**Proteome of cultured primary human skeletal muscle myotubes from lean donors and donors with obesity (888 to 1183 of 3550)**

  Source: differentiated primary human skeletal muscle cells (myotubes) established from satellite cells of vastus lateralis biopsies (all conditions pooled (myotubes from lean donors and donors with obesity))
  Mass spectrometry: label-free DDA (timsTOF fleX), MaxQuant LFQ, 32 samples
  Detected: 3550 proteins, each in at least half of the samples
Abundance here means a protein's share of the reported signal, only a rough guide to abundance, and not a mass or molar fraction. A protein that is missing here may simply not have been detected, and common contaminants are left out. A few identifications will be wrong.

X-ray repair cross-complementing protein 5 (XRCC5): 0.023%; AP-3 complex subunit beta-1 (AP3B1): 0.023%; Mesencephalic astrocyte-derived neurotrophic factor (MANF): 0.023%; Exportin-T (XPOT): 0.023%; Trifunctional purine biosynthetic protein adenosine-3 (GART): 0.022%; Proteasome subunit alpha type-2 (PSMA2): 0.022%; Insulin-like growth factor 2 mRNA-binding protein 3 (IGF2BP3): 0.022%; Pyruvate dehydrogenase E1 component subunit beta, mitochondrial (PDHB): 0.022%; Protein NOXP20 (FAM114A1): 0.022%; Clathrin light chain B (CLTB): 0.022%; Delta-1-pyrroline-5-carboxylate synthase (ALDH18A1): 0.022%; Eukaryotic translation initiation factor 3 subunit B (EIF3B): 0.022%; COP9 signalosome complex subunit 3 (COPS3): 0.022%; Ragulator complex protein LAMTOR1 (LAMTOR1): 0.022%; Aminoacyl tRNA synthase complex-interacting multifunctional protein 1 (AIMP1): 0.022%; Succinyl-CoA:3-ketoacid coenzyme A transferase 1, mitochondrial (OXCT1): 0.022%; Proteasome subunit beta type-4 (PSMB4): 0.022%; Small nuclear ribonucleoprotein Sm D2 (SNRPD2): 0.022%; Tripeptidyl-peptidase 2 (TPP2): 0.022%; Peptidyl-prolyl cis-trans isomerase F, mitochondrial (PPIF): 0.022%; 2-iminobutanoate/2-iminopropanoate deaminase (RIDA): 0.022%; Caprin-1 (CAPRIN1): 0.022%; Tropomodulin-3 (TMOD3): 0.022%; HIG1 domain family member 1A, mitochondrial (HIGD1A): 0.022%; Collagen alpha-1(V) chain (COL5A1): 0.022%; Transcription factor COE2 (EBF2): 0.022%; Signal transducer and activator of transcription 3 (STAT3): 0.022%; Matrin-3 (MATR3): 0.022%; Small nuclear ribonucleoprotein Sm D3 (SNRPD3): 0.022%; Membrane-bound acylglycerophosphatidylinositol O-acyltransferase MBOAT7 (MBOAT7): 0.022%.
Cytochrome c (CYCS): 0.022%; Carboxymethylenebutenolidase homolog (CMBL): 0.022%; Apoptosis regulator BAX (BAX): 0.022%; Estradiol 17-beta-dehydrogenase 11 (HSD17B11): 0.022%; Glutamate--cysteine ligase regulatory subunit (GCLM): 0.021%; Large ribosomal subunit protein eL33 (RPL35A): 0.021%; Ribosomal L1 domain-containing protein 1 (RSL1D1): 0.021%; NADH dehydrogenase [ubiquinone] 1 beta subcomplex subunit 4 (NDUFB4): 0.021%; Rho-associated protein kinase 2 (ROCK2): 0.021%; Cytoplasmic aconitate hydratase (ACO1): 0.021%; Transducin beta-like protein 2 (TBL2): 0.021%; V-type proton ATPase subunit d 1 (ATP6V0D1): 0.021%; Argininosuccinate synthase (ASS1): 0.021%; B-cell receptor-associated protein 31 (BCAP31): 0.021%; Pre-mRNA-processing factor 19 (PRPF19): 0.021%; DNA repair nuclease/redox regulator APEX1 (APEX1): 0.021%; ATP-dependent RNA helicase DDX1 (DDX1): 0.021%; Heterogeneous nuclear ribonucleoprotein A3 (HNRNPA3): 0.021%; Adenosine kinase (ADK): 0.021%; Probable ATP-dependent RNA helicase DDX17 (DDX17): 0.021%; 26S proteasome non-ATPase regulatory subunit 11 (PSMD11): 0.021%; Macrophage-capping protein (CAPG): 0.021%; Glycerol-3-phosphate dehydrogenase, mitochondrial (GPD2): 0.021%; Flotillin-1 (FLOT1): 0.021%; POTE ankyrin domain family member E (POTEE/POTEF/POTEI): 0.021%; Prefoldin subunit 2 (PFDN2): 0.021%; Cleavage and polyadenylation specificity factor subunit 1 (CPSF1): 0.021%; 26S proteasome non-ATPase regulatory subunit 4 (PSMD4): 0.021%; Periplakin (PPL): 0.021%; RNA-binding protein FUS (FUS): 0.021%.
Dynein light chain roadblock-type 1 (DYNLRB1): 0.021%; Exportin-1 (XPO1): 0.021%; Aldehyde dehydrogenase 1A1 (ALDH1A1): 0.021%; Eukaryotic translation initiation factor 4 gamma 1 (EIF4G1): 0.021%; Acyl-coenzyme A thioesterase 9, mitochondrial (ACOT9): 0.021%; Alpha-soluble NSF attachment protein (NAPA): 0.021%; Nesprin-1 (SYNE1): 0.021%; Lupus La protein (SSB): 0.02%; Mitogen-activated protein kinase 3 (MAPK3): 0.02%; Serine/threonine-protein phosphatase PP1-beta catalytic subunit (PPP1CB): 0.02%; DAZ-associated protein 1 (DAZAP1): 0.02%; Prolyl endopeptidase FAP (FAP): 0.02%; N-acetyl-D-glucosamine kinase (NAGK): 0.02%; ADP-ribosylation factor-like protein 2 (ARL2): 0.02%; Purine nucleoside phosphorylase (PNP): 0.02%; Lysosomal acid glucosylceramidase (GBA1): 0.02%; Tubulin-specific chaperone A (TBCA): 0.02%; Flavin reductase (NADPH) (BLVRB): 0.02%; Signal recognition particle 14 kDa protein (SRP14): 0.02%; cAMP-dependent protein kinase catalytic subunit alpha (PRKACA): 0.02%; Cytochrome c oxidase subunit NDUFA4 (NDUFA4): 0.02%; Cytochrome c oxidase subunit 5A, mitochondrial (COX5A): 0.02%; Cysteine-rich protein 2 (CRIP2): 0.02%; Protein arginine N-methyltransferase 1 (PRMT1): 0.02%; Large ribosomal subunit protein uL16 (RPL10): 0.02%; Eukaryotic initiation factor 4A-II (EIF4A2): 0.02%; Basigin (BSG): 0.02%; Echinoderm microtubule-associated protein-like 4 (EML4): 0.02%; Copper transport protein ATOX1 (ATOX1): 0.02%; High mobility group protein HMG-I/HMG-Y (HMGA1): 0.02%.
NADH dehydrogenase [ubiquinone] 1 alpha subcomplex subunit 12 (NDUFA12): 0.02%; PRA1 family protein 2 (PRAF2): 0.02%; Sideroflexin-3 (SFXN3): 0.02%; Pyruvate dehydrogenase E1 component subunit alpha, somatic form, mitochondrial (PDHA1): 0.02%; NADH dehydrogenase [ubiquinone] 1 beta subcomplex subunit 10 (NDUFB10): 0.02%; 26S proteasome non-ATPase regulatory subunit 7 (PSMD7): 0.02%; Heat shock protein beta-7 (HSPB7): 0.02%; Heterogeneous nuclear ribonucleoprotein A/B (HNRNPAB): 0.02%; 26S proteasome non-ATPase regulatory subunit 8 (PSMD8): 0.02%; Aldehyde oxidase (AOX1): 0.02%; LRRN4 C-terminal-like protein (LRRN4CL): 0.02%; Hydroxysteroid dehydrogenase-like protein 2 (HSDL2): 0.02%; Low molecular weight phosphotyrosine protein phosphatase (ACP1): 0.02%; ATP-dependent DNA helicase Q1 (RECQL): 0.02%; Cadherin EGF LAG seven-pass G-type receptor 3 (CELSR3): 0.02%; Formin-like protein 2 (FMNL2): 0.02%; Large ribosomal subunit protein bL12m (MRPL12): 0.02%; UBX domain-containing protein 6 (UBXN6): 0.02%; Isocitrate dehydrogenase [NADP], mitochondrial (IDH2): 0.02%; Peroxiredoxin-4 (PRDX4): 0.02%; Tropomyosin alpha-1 chain (TPM1): 0.02%; Synaptosomal-associated protein 23 (SNAP23): 0.02%; Programmed cell death protein 5 (PDCD5): 0.019%; 2',3'-cyclic-nucleotide 3'-phosphodiesterase (CNP): 0.019%; Endoribonuclease LACTB2 (LACTB2): 0.019%; Dihydrolipoyllysine-residue acetyltransferase component of pyruvate dehydrogenase complex, mitochondrial (DLAT): 0.019%; Band 4.1-like protein 3 (EPB41L3): 0.019%; Golgi to ER traffic protein 4 homolog (GET4): 0.019%; Heterogeneous nuclear ribonucleoprotein R (HNRNPR): 0.019%; Electron transfer flavoprotein-ubiquinone oxidoreductase, mitochondrial (ETFDH): 0.019%.
Serine/threonine-protein phosphatase 2A catalytic subunit beta isoform (PPP2CB): 0.019%; Glutathione hydrolase 5 proenzyme (GGT5): 0.019%; Importin subunit alpha-7 (KPNA6/KPNA5): 0.019%; Unconventional myosin-Ie (MYO1E): 0.019%; Protein transport protein Sec61 subunit beta (SEC61B): 0.019%; Proline-, glutamic acid- and leucine-rich protein 1 (PELP1): 0.019%; Sec1 family domain-containing protein 1 (SCFD1): 0.019%; Acetoacetyl-CoA synthetase (AACS): 0.019%; Ras-related protein Rap-1A (RAP1A): 0.019%; NADH dehydrogenase [ubiquinone] iron-sulfur protein 8, mitochondrial (NDUFS8): 0.019%; Small nuclear ribonucleoprotein-associated protein N (SNRPN/SNRPB): 0.019%; Bifunctional 3'-phosphoadenosine 5'-phosphosulfate synthase 2 (PAPSS2): 0.019%; Stalled ribosome sensor GCN1 (GCN1): 0.019%; Guanine nucleotide-binding protein G(s) subunit alpha isoforms XLas (GNAS): 0.019%; Phospholipase A-2-activating protein (PLAA): 0.019%; V-type proton ATPase subunit D (ATP6V1D): 0.019%; Radixin (RDX): 0.019%; PDZ and LIM domain protein 2 (PDLIM2): 0.019%; 26S proteasome regulatory subunit 7 (PSMC2): 0.019%; Programmed cell death protein 6 (PDCD6): 0.019%; Voltage-gated monoatomic cation channel TMEM109 (TMEM109): 0.019%; Proteasome subunit beta type-6 (PSMB6): 0.019%; CD9 antigen (CD9): 0.019%; Cysteine and glycine-rich protein 1 (CSRP1): 0.019%; DDRGK domain-containing protein 1 (DDRGK1): 0.019%; BolA-like protein 2 (BOLA2): 0.019%; Heat shock protein 75 kDa, mitochondrial (TRAP1): 0.019%; Tubulin alpha-4A chain (TUBA4A): 0.019%; Target of Myb1 membrane trafficking protein (TOM1): 0.019%; FAS-associated factor 2 (FAF2): 0.019%.
RUN and FYVE domain-containing protein 1 (RUFY1): 0.019%; Heterochromatin protein 1-binding protein 3 (HP1BP3): 0.019%; Phenylalanine--tRNA ligase alpha subunit (FARSA): 0.019%; Coronin-1B (CORO1B): 0.019%; Helicase MOV-10 (MOV10): 0.019%; Leukotriene A-4 hydrolase (LTA4H): 0.019%; CD166 antigen (ALCAM): 0.019%; Alpha-parvin (PARVA): 0.019%; Ubiquitin-conjugating enzyme E2 N (UBE2N/UBE2NL): 0.018%; Trophoblast glycoprotein (TPBG): 0.018%; Emerin (EMD): 0.018%; Protein kish-A (TMEM167A): 0.018%; Inosine triphosphate pyrophosphatase (ITPA): 0.018%; Beta-2-microglobulin (B2M): 0.018%; Retinol dehydrogenase 10 (RDH10): 0.018%; Drebrin-like protein (DBNL): 0.018%; Biliverdin reductase A (BLVRA): 0.018%; NADH dehydrogenase [ubiquinone] flavoprotein 1, mitochondrial (NDUFV1): 0.018%; Sorbitol dehydrogenase (SORD): 0.018%; Proline-rich protein 14 (PRR14): 0.018%; Ubiquilin-1 (UBQLN1): 0.018%; High mobility group protein HMGI-C (HMGA2): 0.018%; Signal recognition particle 9 kDa protein (SRP9): 0.018%; AP-2 complex subunit alpha-2 (AP2A2): 0.018%; Astrocytic phosphoprotein PEA-15 (PEA15): 0.018%; Ubiquitin-conjugating enzyme E2 variant 1 (UBE2V1): 0.018%; Gap junction alpha-1 protein (GJA1): 0.018%; Beta-hexosaminidase subunit alpha (HEXA): 0.018%; AP-3 complex subunit sigma-1 (AP3S1): 0.018%; TBC1 domain family member 2A (TBC1D2): 0.018%.
Eukaryotic translation initiation factor 4H (EIF4H): 0.018%; PALM2-AKAP2 fusion protein (PALM2AKAP2): 0.018%; Torsin-1A-interacting protein 1 (TOR1AIP1): 0.018%; C-1-tetrahydrofolate synthase, cytoplasmic (MTHFD1): 0.018%; Multifunctional procollagen lysine hydroxylase and glycosyltransferase LH3 (PLOD3): 0.018%; RuvB-like 2 (RUVBL2): 0.018%; Nesprin-2 (SYNE2): 0.018%; Insulin-like growth factor 2 mRNA-binding protein 2 (IGF2BP2): 0.018%; OCIA domain-containing protein 1 (OCIAD1): 0.018%; Methionine aminopeptidase 2 (METAP2): 0.018%; Protein RCC2 (RCC2): 0.018%; Guanine nucleotide-binding protein G(i) subunit alpha-3 (GNAI3): 0.018%; LIM and senescent cell antigen-like-containing domain protein 1 (LIMS1): 0.018%; Serine/arginine-rich splicing factor 1 (SRSF1): 0.018%; Transmembrane emp24 domain-containing protein 7 (TMED7): 0.018%; Malignant T-cell-amplified sequence 1 (MCTS1): 0.018%; Phenylalanine--tRNA ligase beta subunit (FARSB): 0.018%; Splicing factor 3B subunit 1 (SF3B1): 0.018%; ADP-ribosylation factor-like protein 8A (ARL8A): 0.018%; Aminoacyl tRNA synthase complex-interacting multifunctional protein 2 (AIMP2): 0.018%; Costars family protein ABRACL (ABRACL): 0.018%; Procollagen galactosyltransferase 1 (COLGALT1): 0.018%; Aldehyde dehydrogenase X, mitochondrial (ALDH1B1): 0.018%; Glucosamine-6-phosphate deaminase 1 (GNPDA1): 0.018%; Cytochrome c oxidase subunit 5B, mitochondrial (COX5B): 0.018%; Sorting nexin-5 (SNX5): 0.018%; 28 kDa heat- and acid-stable phosphoprotein (PDAP1): 0.018%; Glycogen phosphorylase, liver form (PYGL): 0.018%; Ribulose-phosphate 3-epimerase (RPE): 0.018%; Nuclear protein localization protein 4 homolog (NPLOC4): 0.017%.
rRNA 2'-O-methyltransferase fibrillarin (FBL): 0.017%; Far upstream element-binding protein 2 (KHSRP): 0.017%; Catenin alpha-1 (CTNNA1): 0.017%; Testin (TES): 0.017%; Actin-related protein 2/3 complex subunit 1A (ARPC1A): 0.017%; ATP-dependent RNA helicase DDX19A (DDX19A): 0.017%; Transferrin receptor protein 1 (TFRC): 0.017%; Protein PML (PML): 0.017%; Eukaryotic translation initiation factor 4E (EIF4E): 0.017%; Large ribosomal subunit protein mL62 (MRPL58): 0.017%; Cytochrome c1, heme protein, mitochondrial (CYC1): 0.017%; Xaa-Pro aminopeptidase 1 (XPNPEP1): 0.017%; BAG family molecular chaperone regulator 2 (BAG2): 0.017%; cAMP-dependent protein kinase type II-alpha regulatory subunit (PRKAR2A): 0.017%; COP9 signalosome complex subunit 4 (COPS4): 0.017%; Protein LSM12 (LSM12): 0.017%; GDP-fucose protein O-fucosyltransferase 4 (FUT11): 0.017%; 26S proteasome non-ATPase regulatory subunit 12 (PSMD12): 0.017%; Ras-related protein Rab-32 (RAB32): 0.017%; Melanoma-associated antigen D2 (MAGED2): 0.017%; Protein CDV3 homolog (CDV3): 0.017%; AP-2 complex subunit sigma (AP2S1): 0.017%; Aldehyde dehydrogenase family 3 member A2 (ALDH3A2): 0.017%; Kynureninase (KYNU): 0.017%; Dynamin-2 (DNM2): 0.017%; Nestin (NES): 0.017%; Arylsulfatase A (ARSA): 0.017%; Dolichyl-diphosphooligosaccharide--protein glycosyltransferase subunit STT3A (STT3A): 0.017%; 3-hydroxyisobutyrate dehydrogenase, mitochondrial (HIBADH): 0.017%; Signal peptidase complex catalytic subunit SEC11A (SEC11A): 0.017%.
PDZ and LIM domain protein 4 (PDLIM4): 0.017%; Histone H2A.V (H2AZ2/H2AZ1): 0.017%; Protein kinase C and casein kinase substrate in neurons protein 3 (PACSIN3): 0.017%; Glyoxalase domain-containing protein 4 (GLOD4): 0.017%; Ras-related protein Rab-18 (RAB18): 0.017%; Thioredoxin-like protein 1 (TXNL1): 0.017%; Neprilysin (MME): 0.017%; PAT complex subunit CCDC47 (CCDC47): 0.017%; Endophilin-A2 (SH3GL1): 0.017%; Plasma membrane calcium-transporting ATPase 1 (ATP2B1): 0.017%; Clathrin light chain A (CLTA): 0.017%; Zinc finger CCCH domain-containing protein 15 (ZC3H15): 0.017%; 1-acyl-sn-glycerol-3-phosphate acyltransferase alpha (AGPAT1): 0.017%; Dihydropyrimidinase-related protein 3 (DPYSL3): 0.017%; S-adenosylhomocysteine hydrolase-like protein 1 (AHCYL1): 0.017%; S-methyl-5'-thioadenosine phosphorylase (MTAP): 0.017%; Bcl-2-like protein 13 (BCL2L13): 0.016%; Fibrillin-1 (FBN1): 0.016%; Splicing factor U2AF 65 kDa subunit (U2AF2): 0.016%; Non-POU domain-containing octamer-binding protein (NONO): 0.016%; Farnesyl pyrophosphate synthase (FDPS): 0.016%; Ribosomal protein eS27-like (RPS27L): 0.016%; Elongin-C (ELOC): 0.016%; Translocating chain-associated membrane protein 1 (TRAM1): 0.016%; NAD-dependent malic enzyme, mitochondrial (ME2): 0.016%; Eukaryotic translation elongation factor 1 epsilon-1 (EEF1E1): 0.016%; Apolipoprotein E (APOE): 0.016%; RNA-splicing ligase RtcB homolog (RTCB): 0.016%; LIM domain only protein 7 (LMO7): 0.016%; Glutamate receptor ionotropic, kainate 5 (GRIK5): 0.016%.
V-type proton ATPase 116 kDa subunit a 3 (TCIRG1): 0.016%; Synaptobrevin homolog YKT6 (YKT6): 0.016%; Hepatoma-derived growth factor (HDGF): 0.016%; DnaJ homolog subfamily B member 4 (DNAJB4): 0.016%; Glutaminase kidney isoform, mitochondrial (GLS): 0.016%; Oxaloacetate tautomerase FAHD1, mitochondrial (FAHD1): 0.016%; V-type proton ATPase subunit E 1 (ATP6V1E1): 0.016%; Ran GTPase-activating protein 1 (RANGAP1): 0.016%; Dolichol-phosphate mannosyltransferase subunit 1 (DPM1): 0.016%; PDZ and LIM domain protein 5 (PDLIM5): 0.016%; Multidrug resistance-associated protein 1 (ABCC1): 0.016%; Vesicular integral-membrane protein VIP36 (LMAN2): 0.016%; RNA-binding protein 14 (RBM14): 0.016%; Poly(U)-binding-splicing factor PUF60 (PUF60): 0.016%; Probable ATP-dependent RNA helicase DDX5 (DDX5): 0.016%; Eukaryotic translation initiation factor 3 subunit I (EIF3I): 0.016%; C-Jun-amino-terminal kinase-interacting protein 4 (SPAG9): 0.016%; Glutathione peroxidase 1 (GPX1): 0.016%; DnaJ homolog subfamily C member 13 (DNAJC13): 0.016%; Ribosome maturation protein SBDS (SBDS): 0.016%; Damage-control phosphatase ARMT1 (ARMT1): 0.016%; Plasma membrane ascorbate-dependent reductase CYBRD1 (CYBRD1): 0.016%; Ras-related protein Rab-5A (RAB5A): 0.016%; Lysosomal alpha-mannosidase (MAN2B1): 0.016%; Liver carboxylesterase 1 (CES1): 0.016%; Endonuclease domain-containing 1 protein (ENDOD1): 0.016%.